Arabidopsis thaliana RBG6 (Small ribosomal subunit protein mS86)

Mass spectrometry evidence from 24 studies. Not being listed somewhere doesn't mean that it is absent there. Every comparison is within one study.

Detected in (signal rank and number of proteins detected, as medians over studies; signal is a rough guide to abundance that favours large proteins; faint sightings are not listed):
- whole plant  no. 2400 of 7700 (2 studies, 1500 to 3400)
- rosette  no. 2200 of 4600 (2 studies, 2100 to 2300)
- cell suspension culture  no. 2600 of 4800 (1 study)
- root  no. 3200 of 7100 (4 studies, 2700 to 3800)
- seed  no. 3500 of 7800 (1 study)
- seedling  no. 3200 of 5800 (7 studies, 3100 to 3900)
- mature pollen  no. 2600 of 3700 (1 study)

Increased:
- leaves of mature rosette of Arabidopsis thaliana; ciaf1-1 mutant vs wild type Col-0: 1.5× (n=2)
- 8-day-old dark-grown seedlings of Arabidopsis thaliana; lon1-1 mutant vs wild type Col-0: 2× (n=3)
- Arabidopsis thaliana plants; nitrogen starvation vs control with nitrogen, in atg7 knockout: 1.5× (n=4)

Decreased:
- Arabidopsis thaliana suspension cell cultures; phosphate vs phosphite: 1.5× (n=4)
- seeds of Arabidopsis thaliana accession Cvi-0 vs seeds of Arabidopsis thaliana accession Col-0; Cvi-0 vs Col-0, imbibed seeds, polysomal fraction: 4× (n=3)

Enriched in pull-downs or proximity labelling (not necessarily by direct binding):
- mitochondria from flower buds of Arabidopsis thaliana expressing the IMTACT construct; IMTACT affinity-purified vs crude mitochondrial fraction, flower buds: quantified only in IMTACT bud (n=4)
- oligo(dT) RNA interactome capture pull-downs from leaves of mature Arabidopsis thaliana Col-0 plants; UV crosslinked vs non-crosslinked oligo(dT) capture: quantified only in UV crosslinked (n=4)
- anti-HA pull-downs from mitochondria purified from Arabidopsis thaliana; mtIF3-HA pull-down vs wild-type control pull-down: 8.8× (n=2)